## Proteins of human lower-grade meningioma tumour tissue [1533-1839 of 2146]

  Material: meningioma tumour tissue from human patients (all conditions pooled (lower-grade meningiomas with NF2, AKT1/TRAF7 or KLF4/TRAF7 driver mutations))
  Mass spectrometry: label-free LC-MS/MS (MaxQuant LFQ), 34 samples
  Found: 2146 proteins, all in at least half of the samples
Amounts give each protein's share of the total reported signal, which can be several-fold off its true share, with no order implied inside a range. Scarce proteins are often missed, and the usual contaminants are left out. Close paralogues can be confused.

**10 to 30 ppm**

| Symbol | Accession | Name |
| --- | --- | --- |
| ACSF2 | Q96CM8 | Medium-chain acyl-CoA ligase ACSF2, mitochondrial |
| ACY1 | Q03154 | Aminoacylase-1 |
| AFG3L2 | Q9Y4W6 | Mitochondrial inner membrane m-AAA protease component AFG3L2 |
| AIF1 | P55008 | Allograft inflammatory factor 1 |
| AKR1D1 | P51857 | Aldo-keto reductase family 1 member D1 |
| ALDH16A1 | Q8IZ83 | Aldehyde dehydrogenase family 16 member A1 |
| ALDH5A1 | X5D8T4 | Aldehyde dehydrogenase 5 family member A1 isoform B |
| ANO10 | Q9NW15 | Anoctamin-10 |
| AP2S1 | P53680 | AP-2 complex subunit sigma |
| AP3B1 | O00203 | AP-3 complex subunit beta-1 |
| APOD | P05090 | Apolipoprotein D |
| ARF5 | P84085 | ADP-ribosylation factor 5 |
| ATXN2L | Q8WWM7 | Ataxin-2-like protein |
| B2R6W1 | B2R6W1 | cDNA, FLJ93143, highly similar to Homo sapiens complement component 7 (C7), mRNA |
| B4DWA5 | B4DWA5 | cDNA FLJ52464, highly similar to GTPase, IMAP family member 4 |
| BACC1 | Q8IXM2 | BPTF-associated chromatin complex component 1 |
| BCAP29 | Q9UHQ4 | B-cell receptor-associated protein 29 |
| BROX | Q5VW32 | BRO1 domain-containing protein BROX |
| BST2 | Q10589 | Bone marrow stromal antigen 2 |
| C4BPA | P04003 | C4b-binding protein alpha chain |
| C8G | P07360 | Complement component C8 gamma chain |
| CA3 | P07451 | Carbonic anhydrase 3 |
| CAMK2D | Q13557 | Calcium/calmodulin-dependent protein kinase type II subunit delta |
| CAVIN2 | O95810 | Caveolae-associated protein 2 |
| CBR4 | Q8N4T8 | 3-oxoacyl-[acyl-carrier-protein] reductase |
| CHID1 | Q9BWS9 | Chitinase domain-containing protein 1 |
| CKAP5 | Q14008 | Cytoskeleton-associated protein 5 |
| CNPY3 | Q9BT09 | Protein canopy homolog 3 |
| COA3 | Q9Y2R0 | Cytochrome c oxidase assembly factor 3 homolog, mitochondrial |
| COL18A1 | P39060 | Collagen alpha-1(XVIII) chain |
| COMMD3 | Q9UBI1 | COMM domain-containing protein 3 |
| COPS2 | P61201 | COP9 signalosome complex subunit 2 |
| CORO7 | P57737 | Coronin-7 |
| COX6A1 | P12074 | Cytochrome c oxidase subunit 6A1, mitochondrial |
| CPD | O75976 | Carboxypeptidase D |
| CRKL | P46109 | Crk-like protein |
| CSDE1 | O75534 | Cold shock domain-containing protein E1 |
| CTBP2 | P56545 | C-terminal-binding protein 2 |
| CTNNA2 | P26232 | Catenin alpha-2 |
| CTSH | P09668 | Pro-cathepsin H |
| CUL4B | Q13620 | Cullin-4B |
| CUTA | O60888 | Protein CutA |
| DAB2 | P98082 | Disabled homolog 2 |
| DAD1 | P61803 | Dolichyl-diphosphooligosaccharide--protein glycosyltransferase subunit DAD1 |
| DCTD | P32321 | Deoxycytidylate deaminase |
| DCUN1D1 | Q96GG9 | DCN1-like protein 1 |
| DDX5 | P17844 | Probable ATP-dependent RNA helicase DDX5 |
| DHRS1 | Q96LJ7 | Dehydrogenase/reductase SDR family member 1 |
| DNAJB11 | Q9UBS4 | DnaJ homolog subfamily B member 11 |
| DSG2 | Q14126 | Desmoglein-2 |
| DTD1 | Q8TEA8 | D-aminoacyl-tRNA deacylase 1 |
| ECI2 | O75521 | Enoyl-CoA delta isomerase 2 |
| ELP1 | O95163 | Elongator complex protein 1 |
| ENOPH1 | Q9UHY7 | Enolase-phosphatase E1 |
| ENTPD1 | P49961 | Ectonucleoside triphosphate diphosphohydrolase 1 |
| EPS15L1 | Q9UBC2 | Epidermal growth factor receptor substrate 15-like 1 |
| ERC1 | Q8IUD2 | ELKS/Rab6-interacting/CAST family member 1 |
| FAT4 | Q6V0I7 | Protocadherin Fat 4 |
| FBL | P22087 | rRNA 2'-O-methyltransferase fibrillarin |
| FDXR | P22570 | NADPH:adrenodoxin oxidoreductase, mitochondrial |
| FHIT | P49789 | Bis(5'-adenosyl)-triphosphatase |
| FN3K | Q9H479 | Fructosamine-3-kinase |
| GALK1 | P51570 | Galactokinase |
| GNAI3 | P08754 | Guanine nucleotide-binding protein G(i) subunit alpha-3 |
| GNB4 | Q9HAV0 | Guanine nucleotide-binding protein subunit beta-4 |
| GOLIM4 | O00461 | Golgi integral membrane protein 4 |
| GOLPH3 | Q9H4A6 | Golgi phosphoprotein 3 |
| GPS1 | Q13098 | COP9 signalosome complex subunit 1 |
| HAAO | P46952 | 3-hydroxyanthranilate 3,4-dioxygenase |
| HBA2 | Q96T46 | Hemoglobin alpha 2 |
| HDDC3 | Q8N4P3 | Guanosine-3',5'-bis(diphosphate) 3'-pyrophosphohydrolase MESH1 |
| HDHD3 | Q9BSH5 | Haloacid dehalogenase-like hydrolase domain-containing protein 3 |
| HLA-DQB1 | P01920 | HLA class II histocompatibility antigen, DQ beta 1 chain |
| HPCAL1 | P37235 | Hippocalcin-like protein 1 |
| HSP90AB4P | Q58FF6 | Putative heat shock protein HSP 90-beta 4 |
| HSPA2 | P54652 | Heat shock-related 70 kDa protein 2 |
| ICAM1 | P05362 | Intercellular adhesion molecule 1 |
| IDI1 | Q13907 | Isopentenyl-diphosphate Delta-isomerase 1 |
| IGHG4 | P01861 | Immunoglobulin heavy constant gamma 4 |
| ILK | Q13418 | Scaffold protein ILK |
| IST1 | P53990 | IST1 homolog |
| ITPA | Q9BY32 | Inosine triphosphate pyrophosphatase |
| ITPR2 | Q14571 | Inositol 1,4,5-trisphosphate-gated calcium channel ITPR2 |
| ITSN1 | Q15811 | Intersectin-1 |
| KLC1 | Q07866 | Kinesin light chain 1 |
| LETM1 | O95202 | Mitochondrial proton/calcium exchanger protein |
| LNPK | Q9C0E8 | Endoplasmic reticulum junction formation protein lunapark |
| LTBP2 | Q14767 | Latent-transforming growth factor beta-binding protein 2 |
| MAVS | Q7Z434 | Mitochondrial antiviral-signaling protein |
| MMUT | P22033 | Methylmalonyl-CoA mutase, mitochondrial |
| MNDA | P41218 | Myeloid cell nuclear differentiation antigen |
| MRPL12 | P52815 | Large ribosomal subunit protein bL12m |
| MSI2 | Q96DH6 | RNA-binding protein Musashi homolog 2 |
| MYADM | Q96S97 | Myeloid-associated differentiation marker |
| MYH11 | P35749 | Myosin-11 |
| NAE1 | Q13564 | NEDD8-activating enzyme E1 regulatory subunit |
| NDUFS6 | O75380 | NADH dehydrogenase [ubiquinone] iron-sulfur protein 6, mitochondrial |
| NECAP2 | Q9NVZ3 | Adaptin ear-binding coat-associated protein 2 |
| NHLRC2 | Q8NBF2 | NHL repeat-containing protein 2 |
| NNMT | P40261 | Nicotinamide N-methyltransferase |
| NUDT3 | O95989 | Diphosphoinositol polyphosphate phosphohydrolase 1 |
| OPLAH | O14841 | 5-oxoprolinase |
| PACSIN2 | Q9UNF0 | Protein kinase C and casein kinase substrate in neurons protein 2 |
| PAK1 | Q13153 | Serine/threonine-protein kinase PAK 1 |
| PAK2 | Q13177 | Serine/threonine-protein kinase PAK 2 |
| PDCD5 | O14737 | Programmed cell death protein 5 |
| PDLIM7 | Q9NR12 | PDZ and LIM domain protein 7 |
| PFDN2 | Q9UHV9 | Prefoldin subunit 2 |
| PFDN4 | Q9NQP4 | Prefoldin subunit 4 |
| PGM5 | Q15124 | Phosphoglucomutase-like protein 5 |
| PHGDH | O43175 | D-3-phosphoglycerate dehydrogenase |
| PHYHD1 | Q5SRE7 | Phytanoyl-CoA dioxygenase domain-containing protein 1 |
| PLGRKT | Q9HBL7 | Plasminogen receptor (KT) |
| PLVAP | Q9BX97 | Plasmalemma vesicle-associated protein |
| PLXNA4 | Q9HCM2 | Plexin-A4 |
| PPM1A | P35813 | Protein phosphatase 1A |
| PPP1CA | P62136 | Serine/threonine-protein phosphatase PP1-alpha catalytic subunit |
| PRKCA | P17252 | Protein kinase C alpha type |
| PRPF19 | Q9UMS4 | Pre-mRNA-processing factor 19 |
| PSMD14 | O00487 | 26S proteasome non-ATPase regulatory subunit 14 |
| PSMD5 | Q16401 | 26S proteasome non-ATPase regulatory subunit 5 |
| PSMD9 | O00233 | 26S proteasome non-ATPase regulatory subunit 9 |
| PTMA | P06454 | Prothymosin alpha |
| PTP4A2/PTP4A1 | Q12974 | Protein tyrosine phosphatase type IVA 2 |
| Q86U75 | Q86U75 | Dihydropyrimidinase-like 2 |
| QARS1 | P47897 | Glutamine--tRNA ligase |
| RAP1GDS1 | P52306 | Rap1 GTPase-GDP dissociation stimulator 1 |
| RCN2 | Q14257 | Reticulocalbin-2 |
| RDH11 | Q8TC12 | Retinol dehydrogenase 11 |
| REXO2 | Q9Y3B8 | Oligoribonuclease, mitochondrial |
| RHOG | P84095 | Rho-related GTP-binding protein RhoG |
| RPA1 | P27694 | Replication protein A 70 kDa DNA-binding subunit |
| RPL36AL | Q969Q0 | Ribosomal protein eL42-like |
| RTN1 | Q16799 | Reticulon-1 |
| S100A16 | Q96FQ6 | Protein S100-A16 |
| SAFB | Q15424 | Scaffold attachment factor B1 |
| SAFB2 | Q14151 | Scaffold attachment factor B2 |
| SAMM50 | Q9Y512 | Sorting and assembly machinery component 50 homolog |
| SARNP | P82979 | SAP domain-containing ribonucleoprotein |
| SEC11A | P67812 | Signal peptidase complex catalytic subunit SEC11A |
| SEC62 | Q99442 | Translocation protein SEC62 |
| SERBP1 | Q8NC51 | SERPINE1 mRNA-binding protein 1 |
| SF1 | Q15637 | Splicing factor 1 |
| SF3B5 | Q9BWJ5 | Splicing factor 3B subunit 5 |
| SF3B6 | Q9Y3B4 | Splicing factor 3B subunit 6 |
| SKIC3 | Q6PGP7 | Superkiller complex protein 3 |
| SLC38A10 | Q9HBR0 | Solute carrier family 38 member 10 |
| SLC4A2 | P04920 | Anion exchange protein 2 |
| SLIRP | Q9GZT3 | SRA stem-loop-interacting RNA-binding protein, mitochondrial |
| SMC3 | Q9UQE7 | Structural maintenance of chromosomes protein 3 |
| SNAP91 | O60641 | Clathrin coat assembly protein AP180 |
| SORD | Q00796 | Sorbitol dehydrogenase |
| SORT1 | Q99523 | Sortilin |
| SRRT | Q9BXP5 | Serrate RNA effector molecule homolog |
| SYNE1 | Q8NF91 | Nesprin-1 |
| TGM2 | P21980 | Protein-glutamine gamma-glutamyltransferase 2 |
| TMEM205 | Q6UW68 | Transmembrane protein 205 |
| TPSAB1/TPSB2 | Q15661 | Tryptase alpha/beta-1 |
| TTLL12 | Q14166 | Tubulin--tyrosine ligase-like protein 12 |
| VPS4A | Q9UN37 | Vacuolar protein sorting-associated protein 4A |

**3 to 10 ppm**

| Symbol | Accession | Name |
| --- | --- | --- |
| AAK1 | Q2M2I8 | AP2-associated protein kinase 1 |
| ABI3BP | Q7Z7G0 | Target of Nesh-SH3 |
| ACAA2 | P42765 | 3-ketoacyl-CoA thiolase, mitochondrial |
| ACADSB | P45954 | Short/branched chain specific acyl-CoA dehydrogenase, mitochondrial |
| ACBD3 | Q9H3P7 | Golgi resident protein GCP60 |
| ACOT1/ACOT2 | Q86TX2 | Acyl-coenzyme A thioesterase 1 |
| ALDH4A1 | P30038 | Delta-1-pyrroline-5-carboxylate dehydrogenase, mitochondrial |
| AP1G1 | O43747 | AP-1 complex subunit gamma-1 |
| API5 | Q9BZZ5 | Apoptosis inhibitor 5 |
| APIP | Q96GX9 | Methylthioribulose-1-phosphate dehydratase |
| APOA4 | P06727 | Apolipoprotein A-IV |
| APOOL | Q6UXV4 | MICOS complex subunit MIC27 |
| ARPC1A | Q92747 | Actin-related protein 2/3 complex subunit 1A |
| ATG7 | O95352 | Ubiquitin-like modifier-activating enzyme ATG7 |
| ATOX1 | O00244 | Copper transport protein ATOX1 |
| ATP5IF1 | Q9UII2 | ATPase inhibitor, mitochondrial |
| ATP6V1D | Q9Y5K8 | V-type proton ATPase subunit D |
| ATP6V1F | Q16864 | V-type proton ATPase subunit F |
| ATP6V1G1 | O75348 | V-type proton ATPase subunit G 1 |
| ATP9A | O75110 | Probable phospholipid-transporting ATPase IIA |
| AZGP1 | P25311 | Zinc-alpha-2-glycoprotein |
| C5 | P01031 | Complement C5 |
| CARS1 | P49589 | Cysteine--tRNA ligase, cytoplasmic |
| CAV2 | P51636 | Caveolin-2 |
| CCDC6 | Q16204 | Coiled-coil domain-containing protein 6 |
| CD151 | P48509 | CD151 antigen |
| CDIPT | O14735 | CDP-diacylglycerol--inositol 3-phosphatidyltransferase |
| CDK5 | Q00535 | Cyclin-dependent kinase 5 |
| COPS3 | Q9UNS2 | COP9 signalosome complex subunit 3 |
| COX17 | Q14061 | Cytochrome c oxidase copper chaperone |
| CSRP2 | Q16527 | Cysteine and glycine-rich protein 2 |
| CYBB | P04839 | NADPH oxidase 2 |
| DCPS | Q96C86 | m7GpppX diphosphatase |
| DIAPH1 | O60610 | Protein diaphanous homolog 1 |
| DKFZp686M0430 | Q5CZB5 | Uncharacterized protein DKFZp686M0430 |
| DOCK1 | Q14185 | Dedicator of cytokinesis protein 1 |
| DTYMK | P23919 | Thymidylate kinase |
| ECE1 | P42892 | Endothelin-converting enzyme 1 |
| ECPAS | Q5VYK3 | Proteasome adapter and scaffold protein ECM29 |
| EFEMP1 | Q12805 | EGF-containing fibulin-like extracellular matrix protein 1 |
| EIF2B1 | Q14232 | Translation initiation factor eIF2B subunit alpha |
| ENPEP | B0BCZ5 | Aminopeptidase |
| ENPP1 | P22413 | Ectonucleotide pyrophosphatase/phosphodiesterase family member 1 |
| EPM2AIP1 | Q7L775 | EPM2A-interacting protein 1 |
| FAHD2A/FAHD2B | Q96GK7 | Oxaloacetate tautomerase FAHD2A, mitochondrial |
| FAM234A | Q9H0X4 | Protein FAM234A |
| FARSA | Q9Y285 | Phenylalanine--tRNA ligase alpha subunit |
| FDX1 | P10109 | Adrenodoxin, mitochondrial |
| FERMT3 | Q86UX7 | Fermitin family homolog 3 |
| GCDH | Q92947 | Glutaryl-CoA dehydrogenase, mitochondrial |
| GCN1 | Q92616 | Stalled ribosome sensor GCN1 |
| GGT5 | P36269 | Glutathione hydrolase 5 proenzyme |
| GLRX3 | O76003 | Glutaredoxin-3 |
| GMPPA | Q96IJ6 | Mannose-1-phosphate guanylyltransferase regulatory subunit alpha |
| GNS | P15586 | N-acetylglucosamine-6-sulfatase |
| GORASP2 | Q9H8Y8 | Golgi reassembly-stacking protein 2 |
| GSPT1 | P15170 | Eukaryotic peptide chain release factor GTP-binding subunit ERF3A |
| HMOX2 | P30519 | Heme oxygenase 2 |
| HNRNPH2 | P55795 | Heterogeneous nuclear ribonucleoprotein H2 |
| HYI | Q5T013 | Putative hydroxypyruvate isomerase |
| IDH3G | P51553 | Isocitrate dehydrogenase [NAD] subunit gamma, mitochondrial |
| ILVBL | A1L0T0 | 2-hydroxyacyl-CoA lyase 2 |
| KBTBD11 | O94819 | Kelch repeat and BTB domain-containing protein 11 |
| LAMA2 | P24043 | Laminin subunit alpha-2 |
| LAMA5 | O15230 | Laminin subunit alpha-5 |
| LANCL2 | Q9NS86 | LanC-like protein 2 |
| LSS | P48449 | Lanosterol synthase |
| MAP2K2 | P36507 | Dual specificity mitogen-activated protein kinase kinase 2 |
| ME2 | P23368 | NAD-dependent malic enzyme, mitochondrial |
| MPC1 | Q9Y5U8 | Mitochondrial pyruvate carrier 1 |
| MRPL49 | Q13405 | Large ribosomal subunit protein mL49 |
| MYO6 | Q9UM54 | Unconventional myosin-VI |
| NADK2 | Q4G0N4 | NAD kinase 2, mitochondrial |
| NAPB | Q9H115 | Beta-soluble NSF attachment protein |
| NAPG | Q99747 | Gamma-soluble NSF attachment protein |
| NAPRT | Q6XQN6 | Nicotinate phosphoribosyltransferase |
| NDUFA10 | O95299 | NADH dehydrogenase [ubiquinone] 1 alpha subcomplex subunit 10, mitochondrial |
| NDUFB8 | O95169 | NADH dehydrogenase [ubiquinone] 1 beta subcomplex subunit 8, mitochondrial |
| NDUFB9 | Q9Y6M9 | NADH dehydrogenase [ubiquinone] 1 beta subcomplex subunit 9 |
| NIF3L1 | Q9GZT8 | NIF3-like protein 1 |
| NOP56 | O00567 | Nucleolar protein 56 |
| NRBP1 | Q9UHY1 | Nuclear receptor-binding protein |
| NRP1 | O14786 | Neuropilin-1 |
| NUDC | Q9Y266 | Nuclear migration protein nudC |
| NUP93 | Q8N1F7 | Nuclear pore complex protein Nup93 |
| ORM2 | P19652 | Alpha-1-acid glycoprotein 2 |
| ORMDL3 | Q8N138 | ORM1-like protein 3 |
| PABPC4 | Q13310 | Polyadenylate-binding protein 4 |
| PADI2 | Q9Y2J8 | Protein-arginine deiminase type-2 |
| PCK2 | Q16822 | Phosphoenolpyruvate carboxykinase [GTP], mitochondrial |
| PCNA | P12004 | Proliferating cell nuclear antigen |
| PCYT1A/PCYT1B | P49585 | Choline-phosphate cytidylyltransferase A |
| PDLIM2 | Q96JY6 | PDZ and LIM domain protein 2 |
| PEX11B | O96011 | Peroxisomal membrane protein 11B |
| PLCG1 | P19174 | 1-phosphatidylinositol 4,5-bisphosphate phosphodiesterase gamma-1 |
| PMM2 | O15305 | Phosphomannomutase 2 |
| POGLUT3 | Q7Z4H8 | Protein O-glucosyltransferase 3 |
| PPIH | O43447 | Peptidyl-prolyl cis-trans isomerase H |
| PPM1H | Q9ULR3 | Protein phosphatase 1H |
| PPP2R5D | Q14738 | Serine/threonine-protein phosphatase 2A 56 kDa regulatory subunit delta isoform |
| PPP3CA | Q08209 | Protein phosphatase 3 catalytic subunit alpha |
| PRMT5 | O14744 | Protein arginine N-methyltransferase 5 |
| PROS1 | P07225 | Vitamin K-dependent protein S |
| PRXL2B | Q8TBF2 | Prostamide/prostaglandin F synthase |
| PSMB10 | P40306 | Proteasome subunit beta type-10 |
| PSMF1 | Q92530 | Proteasome inhibitor PI31 subunit |
| PTK7 | Q13308 | Inactive tyrosine-protein kinase 7 |
| PTPRC | P08575 | Receptor-type tyrosine-protein phosphatase C |
| RAD21 | O60216 | Double-strand-break repair protein rad21 homolog |
| RANGAP1 | P46060 | Ran GTPase-activating protein 1 |
| RBP4 | P02753 | Retinol-binding protein 4 |
| RCN3 | Q96D15 | Reticulocalbin-3 |
| RECQL | P46063 | ATP-dependent DNA helicase Q1 |
| RYR2 | Q92736 | Ryanodine receptor 2 |
| SCAMP1 | O15126 | Secretory carrier-associated membrane protein 1 |
| SCRN1 | Q12765 | Secernin-1 |
| SELENOT | P62341 | Thioredoxin reductase-like selenoprotein T |
| SERPINF2 | P08697 | Alpha-2-antiplasmin |
| SF3A3 | Q12874 | Splicing factor 3A subunit 3 |
| SKIC2 | Q15477 | Superkiller complex protein 2 |
| SKIC8 | Q9GZS3 | Superkiller complex protein 8 |
| SLC27A4 | Q6P1M0 | Long-chain fatty acid transport protein 4 |
| SNAP29 | O95721 | Synaptosomal-associated protein 29 |
| SNRPB2 | P08579 | U2 small nuclear ribonucleoprotein B'' |
| SNRPD1 | P62314 | Small nuclear ribonucleoprotein Sm D1 |
| SNRPF | P62306 | Small nuclear ribonucleoprotein F |
| SORBS3 | O60504 | Vinexin |
| SPTLC1 | O15269 | Serine palmitoyltransferase 1 |
| SRRM2 | Q9UQ35 | Serine/arginine repetitive matrix protein 2 |
| STX4 | Q12846 | Syntaxin-4 |
| SYNPO | Q8N3V7 | Synaptopodin |
| THOP1 | P52888 | Thimet oligopeptidase |
| THYN1 | Q9P016 | Thymocyte nuclear protein 1 |
| TIGAR | Q9NQ88 | Fructose-2,6-bisphosphatase TIGAR |
| TMX4 | Q9H1E5 | Thioredoxin-related transmembrane protein 4 |
| TOMM40 | O96008 | Mitochondrial import receptor subunit TOM40 homolog |
| UBA3 | Q8TBC4 | NEDD8-activating enzyme E1 catalytic subunit |
| UBQLN2 | Q9UHD9 | Ubiquilin-2 |
| UFL1 | O94874 | E3 UFM1-protein ligase 1 |
| UQCRQ | O14949 | Cytochrome b-c1 complex subunit 8 |
| VASN | Q6EMK4 | Vasorin |
| VPS25 | Q9BRG1 | Vacuolar protein-sorting-associated protein 25 |
| VPS4B | O75351 | Vacuolar protein sorting-associated protein 4B |
| VTI1B | Q9UEU0 | Vesicle transport through interaction with t-SNAREs homolog 1B |
| WFS1 | O76024 | Wolframin |
| YARS1 | P54577 | Tyrosine--tRNA ligase, cytoplasmic |
| ZNF207 | O43670 | BUB3-interacting and GLEBS motif-containing protein ZNF207 |